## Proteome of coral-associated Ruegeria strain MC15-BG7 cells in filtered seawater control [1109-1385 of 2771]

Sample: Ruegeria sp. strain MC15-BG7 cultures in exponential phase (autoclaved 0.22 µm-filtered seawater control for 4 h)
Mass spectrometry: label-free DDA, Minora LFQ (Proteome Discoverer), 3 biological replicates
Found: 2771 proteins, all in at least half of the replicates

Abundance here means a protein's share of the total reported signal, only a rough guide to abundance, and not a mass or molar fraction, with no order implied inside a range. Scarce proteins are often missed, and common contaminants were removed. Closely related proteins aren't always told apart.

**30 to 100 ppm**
{"gene_or_accession": "A5_00074", "protein": "hypothetical protein"}
{"gene_or_accession": "A5_00355", "protein": "4-aminobutyrate aminotransferase PuuE"}
{"gene_or_accession": "A5_00432", "protein": "Chromosome-partitioning protein ParB"}
{"gene_or_accession": "A5_00550", "protein": "putative fructose-bisphosphate aldolase"}
{"gene_or_accession": "A5_00591", "protein": "Penicillin-insensitive murein endopeptidase"}
{"gene_or_accession": "A5_00718", "protein": "N-carbamoyl-L-amino acid hydrolase"}
{"gene_or_accession": "A5_00722", "protein": "Phosphoserine aminotransferase"}
{"gene_or_accession": "A5_00749", "protein": "HTH-type transcriptional repressor GlaR"}
{"gene_or_accession": "A5_00913", "protein": "Elongation factor G"}
{"gene_or_accession": "A5_00933", "protein": "30S ribosomal protein S17"}
{"gene_or_accession": "A5_01203", "protein": "3-(3-hydroxy-phenyl)propionate/3-hydroxycinnamic acid hydroxylase"}
{"gene_or_accession": "A5_01488", "protein": "N5-carboxyaminoimidazole ribonucleotide mutase"}
{"gene_or_accession": "A5_01550", "protein": "HTH-type transcriptional regulator MetR"}
{"gene_or_accession": "A5_01551", "protein": "Inositol-1-monophosphatase"}
{"gene_or_accession": "A5_01558", "protein": "Bifunctional protein PutA"}
{"gene_or_accession": "A5_01579", "protein": "hypothetical protein"}
{"gene_or_accession": "A5_01656", "protein": "hypothetical protein"}
{"gene_or_accession": "A5_01746", "protein": "Phosphopentomutase"}
{"gene_or_accession": "A5_01863", "protein": "hypothetical protein"}
{"gene_or_accession": "A5_01941", "protein": "Serine-pyruvate aminotransferase"}
{"gene_or_accession": "A5_01982", "protein": "HTH-type transcriptional repressor NagR"}
{"gene_or_accession": "A5_02017", "protein": "D-hydantoinase/dihydropyrimidinase"}
{"gene_or_accession": "A5_02063", "protein": "Efflux pump periplasmic linker BepF"}
{"gene_or_accession": "A5_02081", "protein": "Transcriptional regulatory protein CusR"}
{"gene_or_accession": "A5_02092", "protein": "Single-stranded DNA-binding protein"}
{"gene_or_accession": "A5_02218", "protein": "Inosine-5'-monophosphate dehydrogenase"}
{"gene_or_accession": "A5_02233", "protein": "hypothetical protein"}
{"gene_or_accession": "A5_02234", "protein": "HTH-type transcriptional regulator HdfR"}
{"gene_or_accession": "A5_02422", "protein": "Ribosomal RNA large subunit methyltransferase E"}
{"gene_or_accession": "A5_02463", "protein": "Peptidyl-prolyl cis-trans isomerase D"}
{"gene_or_accession": "A5_02495", "protein": "DNA gyrase subunit A"}
{"gene_or_accession": "A5_02497", "protein": "Thermostable carboxypeptidase 1"}
{"gene_or_accession": "A5_02501", "protein": "Pseudouridine kinase"}
{"gene_or_accession": "A5_02553", "protein": "3-oxoacyl-[acyl-carrier-protein] reductase FabG"}
{"gene_or_accession": "A5_02554", "protein": "hypothetical protein"}
{"gene_or_accession": "A5_02560", "protein": "hypothetical protein"}
{"gene_or_accession": "A5_02562", "protein": "5'-nucleotidase SurE"}
{"gene_or_accession": "A5_02601", "protein": "Enolase"}
{"gene_or_accession": "A5_02735", "protein": "Phosphoribosyl isomerase A"}
{"gene_or_accession": "A5_02750", "protein": "Trigger factor"}
{"gene_or_accession": "A5_03199", "protein": "NADH-quinone oxidoreductase subunit D"}
{"gene_or_accession": "A5_03202", "protein": "NADH-quinone oxidoreductase chain 5"}
{"gene_or_accession": "A5_03216", "protein": "Bifunctional protein GlmU"}
{"gene_or_accession": "A5_03247", "protein": "Aspartyl/glutamyl-tRNA(Asn/Gln) amidotransferase subunit B"}
{"gene_or_accession": "A5_03270", "protein": "hypothetical protein"}
{"gene_or_accession": "A5_03310", "protein": "hypothetical protein"}
{"gene_or_accession": "A5_03352", "protein": "Metalloprotease TldD"}
{"gene_or_accession": "A5_03360", "protein": "Type 3 secretion system secretin"}
{"gene_or_accession": "A5_03362", "protein": "hypothetical protein"}
{"gene_or_accession": "A5_03377", "protein": "ATP-dependent zinc metalloprotease FtsH"}
{"gene_or_accession": "A5_03381", "protein": "Tol-Pal system protein TolB"}
{"gene_or_accession": "A5_03431", "protein": "Ribosome-binding ATPase YchF"}
{"gene_or_accession": "A5_03434", "protein": "L-lactate dehydrogenase"}
{"gene_or_accession": "A5_03572", "protein": "Energy-dependent translational throttle protein EttA"}
{"gene_or_accession": "A5_03627", "protein": "Ribose import ATP-binding protein RbsA"}
{"gene_or_accession": "A5_03686", "protein": "hypothetical protein"}
{"gene_or_accession": "A5_03743", "protein": "Phenylalanine--tRNA ligase alpha subunit"}
{"gene_or_accession": "A5_03761", "protein": "hypothetical protein"}
{"gene_or_accession": "A5_03763", "protein": "Uroporphyrinogen decarboxylase"}
{"gene_or_accession": "A5_04013", "protein": "putative phosphite transport system-binding protein PtxB"}
{"gene_or_accession": "A5_04026", "protein": "Alpha-D-ribose 1-methylphosphonate 5-triphosphate diphosphatase"}
{"gene_or_accession": "A5_04129", "protein": "Periplasmic dipeptide transport protein"}
{"gene_or_accession": "A5_04141", "protein": "hypothetical protein"}
{"gene_or_accession": "A5_04148", "protein": "hypothetical protein"}
{"gene_or_accession": "A5_04150", "protein": "S-formylglutathione hydrolase"}
{"gene_or_accession": "A5_04174", "protein": "Na(+)-translocating NADH-quinone reductase subunit C"}
{"gene_or_accession": "B4_00065", "protein": "Chaperedoxin"}
{"gene_or_accession": "B4_00068", "protein": "Ubiquinone hydroxylase UbiL"}
{"gene_or_accession": "B4_00115", "protein": "Sulfoacetaldehyde acetyltransferase"}
{"gene_or_accession": "B4_00159", "protein": "hypothetical protein"}
{"gene_or_accession": "B4_00210", "protein": "50S ribosomal protein L6"}
{"gene_or_accession": "B4_00407", "protein": "Glutathione hydrolase proenzyme"}
{"gene_or_accession": "B4_00635", "protein": "Cyclohexadienyl dehydrogenase"}
{"gene_or_accession": "B4_00639", "protein": "hypothetical protein"}
{"gene_or_accession": "B4_00648", "protein": "ATP synthase gamma chain"}
{"gene_or_accession": "B4_00854", "protein": "Urocanate hydratase"}
{"gene_or_accession": "B4_00855", "protein": "Quinolinate synthase A"}
{"gene_or_accession": "B4_00947", "protein": "Decarbamoylnovobiocin carbamoyltransferase"}
{"gene_or_accession": "B4_00972", "protein": "Long-chain-fatty-acid--CoA ligase"}
{"gene_or_accession": "B4_01127", "protein": "Cell division protein FtsZ"}
{"gene_or_accession": "B4_01157", "protein": "putative GTP-binding protein EngB"}
{"gene_or_accession": "B4_01369", "protein": "Glutathione-binding protein GsiB"}
{"gene_or_accession": "B4_01370", "protein": "Glutathione import ATP-binding protein GsiA"}
{"gene_or_accession": "B4_01407", "protein": "Bifunctional protein GlmU"}
{"gene_or_accession": "B4_01419", "protein": "Acetyl-/propionyl-coenzyme A carboxylase alpha chain"}
{"gene_or_accession": "B4_01429", "protein": "hypothetical protein"}
{"gene_or_accession": "B4_01431", "protein": "NADH-quinone oxidoreductase chain 1"}
{"gene_or_accession": "B4_01536", "protein": "Homoserine dehydrogenase"}
{"gene_or_accession": "B4_01622", "protein": "hypothetical protein"}
{"gene_or_accession": "B4_01626", "protein": "Glycine--tRNA ligase alpha subunit"}
{"gene_or_accession": "B4_01689", "protein": "26 kDa periplasmic immunogenic protein"}
{"gene_or_accession": "B4_01727", "protein": "hypothetical protein"}
{"gene_or_accession": "B4_01728", "protein": "Arginase"}
{"gene_or_accession": "B4_01904", "protein": "hypothetical protein"}
{"gene_or_accession": "B4_01934", "protein": "Fumarate hydratase class II"}
{"gene_or_accession": "B4_01951", "protein": "Acrylyl-CoA reductase AcuI"}
{"gene_or_accession": "B4_01992", "protein": "Manganese-binding lipoprotein MntA"}
{"gene_or_accession": "B4_02040", "protein": "hypothetical protein"}
{"gene_or_accession": "B4_02071", "protein": "FeS cluster assembly protein SufB"}
{"gene_or_accession": "B4_02081", "protein": "hypothetical protein"}
{"gene_or_accession": "B4_02094", "protein": "hypothetical protein"}
{"gene_or_accession": "B4_02146", "protein": "hypothetical protein"}
{"gene_or_accession": "B4_02158", "protein": "Anthranilate synthase component 2"}
{"gene_or_accession": "B4_02194", "protein": "Thermostable carboxypeptidase 1"}
{"gene_or_accession": "B4_02242", "protein": "Alanine racemase, biosynthetic"}
{"gene_or_accession": "B4_02247", "protein": "DNA repair protein RadA"}
{"gene_or_accession": "B4_02369", "protein": "3-oxoacyl-[acyl-carrier-protein] synthase 3"}
{"gene_or_accession": "B4_02429", "protein": "hypothetical protein"}
{"gene_or_accession": "B4_02454", "protein": "1-deoxy-D-xylulose-5-phosphate synthase"}
{"gene_or_accession": "B4_02544", "protein": "Outer membrane protein assembly factor BamB"}
{"gene_or_accession": "B4_02599", "protein": "Glucans biosynthesis protein G"}
{"gene_or_accession": "B4_02758", "protein": "KHG/KDPG aldolase"}
{"gene_or_accession": "B4_02761", "protein": "Glucose-6-phosphate 1-dehydrogenase"}
{"gene_or_accession": "B4_02797", "protein": "DNA topoisomerase 1"}
{"gene_or_accession": "B4_02814", "protein": "hypothetical protein"}
{"gene_or_accession": "B4_02827", "protein": "Cell division coordinator CpoB"}
{"gene_or_accession": "B4_03079", "protein": "50S ribosomal protein L19"}
{"gene_or_accession": "B4_03080", "protein": "50S ribosomal protein L31"}
{"gene_or_accession": "B4_03099", "protein": "Hypotaurine/taurine--pyruvate aminotransferase"}
{"gene_or_accession": "B4_03105", "protein": "Amino-acid carrier protein AlsT"}
{"gene_or_accession": "B4_03121", "protein": "Acetyl-coenzyme A carboxylase carboxyl transferase subunit alpha"}
{"gene_or_accession": "B4_03380", "protein": "hypothetical protein"}
{"gene_or_accession": "B4_03402", "protein": "Carbon monoxide dehydrogenase medium chain"}
{"gene_or_accession": "B4_03473", "protein": "3D-(3,5/4)-trihydroxycyclohexane-1,2-dione hydrolase"}
{"gene_or_accession": "B4_03568", "protein": "hypothetical protein"}
{"gene_or_accession": "B4_03714", "protein": "Phenylalanine--tRNA ligase beta subunit"}
{"gene_or_accession": "B4_03792", "protein": "hypothetical protein"}
{"gene_or_accession": "B4_03827", "protein": "hypothetical protein"}
{"gene_or_accession": "B4_03836", "protein": "Sulfur carrier protein FdhD"}
{"gene_or_accession": "B4_03850", "protein": "Octaprenyl diphosphate synthase"}
{"gene_or_accession": "B4_03919", "protein": "Crotonyl-CoA carboxylase/reductase"}
{"gene_or_accession": "B4_04038", "protein": "Dicamba O-demethylase 1, ferredoxin reductase component"}
{"gene_or_accession": "B4_04500", "protein": "Glutamate synthase"}
{"gene_or_accession": "B4_04553", "protein": "Aspartate-semialdehyde dehydrogenase 2"}
{"gene_or_accession": "B4_04669", "protein": "hypothetical protein"}
{"gene_or_accession": "B4_04722", "protein": "L-threonine 3-dehydrogenase"}
{"gene_or_accession": "B4_04766", "protein": "Spermidine/putrescine import ATP-binding protein PotA"}
{"gene_or_accession": "B4_04794", "protein": "hypothetical protein"}
{"gene_or_accession": "B4_05037", "protein": "hypothetical protein"}
{"gene_or_accession": "B4_05097", "protein": "HTH-type transcriptional regulator CynR"}
{"gene_or_accession": "B4_05266", "protein": "hypothetical protein"}
{"gene_or_accession": "BG7_00012", "protein": "Anthranilate synthase component 1"}
{"gene_or_accession": "BG7_00035", "protein": "Ribosomal large subunit pseudouridine synthase E"}
{"gene_or_accession": "BG7_00143", "protein": "hypothetical protein"}
{"gene_or_accession": "BG7_00144", "protein": "hypothetical protein"}
{"gene_or_accession": "BG7_00148", "protein": "UDP-3-O-acylglucosamine N-acyltransferase"}
{"gene_or_accession": "BG7_00153", "protein": "Cysteine desulfurase"}
{"gene_or_accession": "BG7_00172", "protein": "Protein RecA"}
{"gene_or_accession": "BG7_00339", "protein": "Cysteine desulfurase"}
{"gene_or_accession": "BG7_00377", "protein": "Inner membrane protein YqiJ"}
{"gene_or_accession": "BG7_00441", "protein": "Nicotinate-nucleotide--dimethylbenzimidazole phosphoribosyltransferase"}
{"gene_or_accession": "BG7_00474", "protein": "hypothetical protein"}
{"gene_or_accession": "BG7_00481", "protein": "Carbamoyl-phosphate synthase small chain"}
{"gene_or_accession": "BG7_00487", "protein": "Soluble hydrogenase 42 kDa subunit"}
{"gene_or_accession": "BG7_00504", "protein": "hypothetical protein"}
{"gene_or_accession": "BG7_00509", "protein": "O-succinylhomoserine sulfhydrylase"}
{"gene_or_accession": "BG7_00523", "protein": "CRP-like cAMP-activated global transcriptional regulator"}
{"gene_or_accession": "BG7_00544", "protein": "CTP synthase"}
{"gene_or_accession": "BG7_00550", "protein": "Octopine permease ATP-binding protein P"}
{"gene_or_accession": "BG7_00561", "protein": "Transcription antitermination protein NusB"}
{"gene_or_accession": "BG7_00562", "protein": "6,7-dimethyl-8-ribityllumazine synthase"}
{"gene_or_accession": "BG7_00580", "protein": "hypothetical protein"}
{"gene_or_accession": "BG7_00586", "protein": "Homoserine dehydrogenase"}
{"gene_or_accession": "BG7_00597", "protein": "V-type sodium ATPase subunit B"}
{"gene_or_accession": "BG7_00705", "protein": "D-alanyl-D-alanine carboxypeptidase DacC"}
{"gene_or_accession": "BG7_00738", "protein": "hypothetical protein"}
{"gene_or_accession": "BG7_00780", "protein": "NAD(P) transhydrogenase subunit alpha"}
{"gene_or_accession": "BG7_00797", "protein": "O-ureido-L-serine synthase"}
{"gene_or_accession": "BG7_00799", "protein": "hypothetical protein"}
{"gene_or_accession": "BG7_00820", "protein": "UDP-N-acetylmuramate--L-alanine ligase"}
{"gene_or_accession": "BG7_00821", "protein": "UDP-N-acetylglucosamine--N-acetylmuramyl-(pentapeptide) pyrophosphoryl-undecaprenol N-acetylglucosamine transferase"}
{"gene_or_accession": "BG7_00843", "protein": "Pyruvate carboxylase"}
{"gene_or_accession": "BG7_00947", "protein": "hypothetical protein"}
{"gene_or_accession": "BG7_00957", "protein": "hypothetical protein"}
{"gene_or_accession": "BG7_00959", "protein": "Long-chain-fatty-acid--CoA ligase"}
{"gene_or_accession": "BG7_00971", "protein": "hypothetical protein"}
{"gene_or_accession": "BG7_01062", "protein": "Biotin carboxylase"}
{"gene_or_accession": "BG7_01116", "protein": "Serine--glyoxylate aminotransferase"}
{"gene_or_accession": "BG7_01226", "protein": "hypothetical protein"}
{"gene_or_accession": "BG7_01235", "protein": "Tryptophan synthase alpha chain"}
{"gene_or_accession": "BG7_01250", "protein": "Flavin-dependent tryptophan halogenase RebH"}
{"gene_or_accession": "BG7_01303", "protein": "hypothetical protein"}
{"gene_or_accession": "BG7_01315", "protein": "2,3,4,5-tetrahydropyridine-2,6-dicarboxylate N-acetyltransferase"}
{"gene_or_accession": "BG7_01319", "protein": "Phosphate-import ATP-binding protein PhnC"}
{"gene_or_accession": "BG7_01322", "protein": "hypothetical protein"}
{"gene_or_accession": "BG7_01325", "protein": "hypothetical protein"}
{"gene_or_accession": "BG7_01335", "protein": "hypothetical protein"}
{"gene_or_accession": "BG7_01342", "protein": "Phosphoenolpyruvate carboxykinase (ATP)"}
{"gene_or_accession": "BG7_01355", "protein": "Ribonuclease 3"}
{"gene_or_accession": "BG7_01446", "protein": "hypothetical protein"}
{"gene_or_accession": "BG7_01492", "protein": "Dihydroanticapsin 7-dehydrogenase"}
{"gene_or_accession": "BG7_01494", "protein": "hypothetical protein"}
{"gene_or_accession": "BG7_01536", "protein": "sn-glycerol-3-phosphate import ATP-binding protein UgpC"}
{"gene_or_accession": "BG7_01549", "protein": "hypothetical protein"}
{"gene_or_accession": "BG7_01622", "protein": "Branched-chain-amino-acid aminotransferase"}
{"gene_or_accession": "BG7_01629", "protein": "Xylose import ATP-binding protein XylG"}
{"gene_or_accession": "BG7_01763", "protein": "3-oxoacyl-[acyl-carrier-protein] reductase FabG"}
{"gene_or_accession": "BG7_01820", "protein": "hypothetical protein"}
{"gene_or_accession": "BG7_01865", "protein": "putative sugar-binding periplasmic protein"}
{"gene_or_accession": "BG7_01902", "protein": "Methylthioacryloyl-CoA hydratase"}
{"gene_or_accession": "BG7_02009", "protein": "DNA gyrase subunit B"}
{"gene_or_accession": "BG7_02021", "protein": "HTH-type transcriptional regulator SutR"}
{"gene_or_accession": "BG7_02024", "protein": "Tryptophan 2,3-dioxygenase"}
{"gene_or_accession": "BG7_02048", "protein": "hypothetical protein"}
{"gene_or_accession": "BG7_02056", "protein": "hypothetical protein"}
{"gene_or_accession": "BG7_02111", "protein": "Dihydroxy-acid dehydratase"}
{"gene_or_accession": "BG7_02130", "protein": "AMP nucleosidase"}
{"gene_or_accession": "BG7_02164", "protein": "Photosynthetic apparatus regulatory protein RegA"}
{"gene_or_accession": "BG7_02165", "protein": "hypothetical protein"}
{"gene_or_accession": "BG7_02173", "protein": "Thioredoxin"}
{"gene_or_accession": "BG7_02202", "protein": "Ribonuclease PH"}
{"gene_or_accession": "BG7_02243", "protein": "Chaperone protein DnaJ"}
{"gene_or_accession": "BG7_02274", "protein": "Phenylacetate-coenzyme A ligase"}
{"gene_or_accession": "BG7_02320", "protein": "putative GST-like protein YibF"}
{"gene_or_accession": "BG7_02338", "protein": "hypothetical protein"}
{"gene_or_accession": "BG7_02413", "protein": "Intermembrane phospholipid transport system lipoprotein MlaA"}
{"gene_or_accession": "BG7_02415", "protein": "Glycerophosphodiester phosphodiesterase, cytoplasmic"}
{"gene_or_accession": "BG7_02432", "protein": "hypothetical protein"}
{"gene_or_accession": "BG7_02445", "protein": "3-succinoylsemialdehyde-pyridine dehydrogenase"}
{"gene_or_accession": "BG7_02459", "protein": "Ribosome-binding factor A"}
{"gene_or_accession": "BG7_02478", "protein": "Manganese transport system ATP-binding protein MntB"}
{"gene_or_accession": "BG7_02491", "protein": "hypothetical protein"}
{"gene_or_accession": "BG7_02512", "protein": "Curved DNA-binding protein"}
{"gene_or_accession": "BG7_02519", "protein": "hypothetical protein"}
{"gene_or_accession": "BG7_02532", "protein": "Putrescine-binding periplasmic protein SpuD"}
{"gene_or_accession": "BG7_02589", "protein": "Exodeoxyribonuclease III"}
{"gene_or_accession": "BG7_02593", "protein": "Ubiquinone hydroxylase UbiL"}
{"gene_or_accession": "BG7_02595", "protein": "LL-diaminopimelate aminotransferase"}
{"gene_or_accession": "BG7_02662", "protein": "hypothetical protein"}
{"gene_or_accession": "BG7_02710", "protein": "30S ribosomal protein S3"}
{"gene_or_accession": "BG7_02848", "protein": "Ribose-5-phosphate isomerase B"}
{"gene_or_accession": "BG7_02850", "protein": "2-hydroxychromene-2-carboxylate isomerase"}
{"gene_or_accession": "BG7_02872", "protein": "Small heat shock protein IbpA"}
{"gene_or_accession": "BG7_02921", "protein": "2-dehydro-3-deoxyphosphooctonate aldolase"}
{"gene_or_accession": "BG7_02929", "protein": "5,10-methylenetetrahydrofolate reductase"}
{"gene_or_accession": "BG7_03082", "protein": "hypothetical protein"}
{"gene_or_accession": "BG7_03084", "protein": "Histidinol dehydrogenase"}
{"gene_or_accession": "BG7_03137", "protein": "HTH-type transcriptional repressor GlaR"}
{"gene_or_accession": "BG7_03194", "protein": "Fatty acid oxidation complex subunit alpha"}
{"gene_or_accession": "BG7_03203", "protein": "hypothetical protein"}
{"gene_or_accession": "BG7_03206", "protein": "Dihydroorotate dehydrogenase (quinone)"}
{"gene_or_accession": "BG7_03207", "protein": "hypothetical protein"}
{"gene_or_accession": "BG7_03231", "protein": "Hydrogenobyrinate a,c-diamide synthase"}
{"gene_or_accession": "BG7_03280", "protein": "hypothetical protein"}
{"gene_or_accession": "BG7_03294", "protein": "UDP-4-amino-4-deoxy-L-arabinose--oxoglutarate aminotransferase"}
{"gene_or_accession": "BG7_03316", "protein": "hypothetical protein"}
{"gene_or_accession": "BG7_03346", "protein": "Thiol:disulfide interchange protein CycY"}
{"gene_or_accession": "BG7_03382", "protein": "3-oxoacyl-[acyl-carrier-protein] reductase FabG"}
{"gene_or_accession": "BG7_03385", "protein": "Phosphoribosyl isomerase A"}
{"gene_or_accession": "BG7_03412", "protein": "hypothetical protein"}
{"gene_or_accession": "BG7_03413", "protein": "Dihydrolipoyl dehydrogenase"}
{"gene_or_accession": "BG7_03421", "protein": "Aspartate aminotransferase"}
{"gene_or_accession": "BG7_03442", "protein": "hypothetical protein"}
{"gene_or_accession": "BG7_03461", "protein": "Arginine--tRNA ligase"}
{"gene_or_accession": "BG7_03532", "protein": "Arsenite methyltransferase"}
{"gene_or_accession": "BG7_03545", "protein": "Amidophosphoribosyltransferase"}
{"gene_or_accession": "BG7_03588", "protein": "hypothetical protein"}
{"gene_or_accession": "BG7_03596", "protein": "tRNA (cytidine/uridine/adenosine-2'-O-)-methyltransferase TrmJ"}
{"gene_or_accession": "BG7_03598", "protein": "Thermostable carboxypeptidase 1"}
{"gene_or_accession": "BG7_03602", "protein": "hypothetical protein"}
{"gene_or_accession": "BG7_03606", "protein": "Glucose-6-phosphate isomerase"}
{"gene_or_accession": "BG7_03615", "protein": "Phosphoribosylformylglycinamidine cyclo-ligase"}
{"gene_or_accession": "BG7_03661", "protein": "hypothetical protein"}
{"gene_or_accession": "BG7_03702", "protein": "hypothetical protein"}
{"gene_or_accession": "BG7_03834", "protein": "hypothetical protein"}
{"gene_or_accession": "BG7_03866", "protein": "Solute-binding protein"}
{"gene_or_accession": "BG7_03897", "protein": "hypothetical protein"}
{"gene_or_accession": "BG7_03902", "protein": "Photosystem I assembly protein Ycf3"}
{"gene_or_accession": "BG7_04036", "protein": "Maltose/maltodextrin import ATP-binding protein MalK"}
{"gene_or_accession": "BG7_04083", "protein": "hypothetical protein"}
{"gene_or_accession": "BG7_04084", "protein": "hypothetical protein"}
{"gene_or_accession": "BG7_04179", "protein": "FAD:protein FMN transferase"}
{"gene_or_accession": "BG7_04183", "protein": "Na(+)-translocating NADH-quinone reductase subunit F"}
{"gene_or_accession": "BG7_04295", "protein": "hypothetical protein"}
{"gene_or_accession": "BG7_04305", "protein": "Type IV secretion system protein VirB11"}
{"gene_or_accession": "BG7_04403", "protein": "hypothetical protein"}
{"gene_or_accession": "BG7_04485", "protein": "Transcriptional regulator MntR"}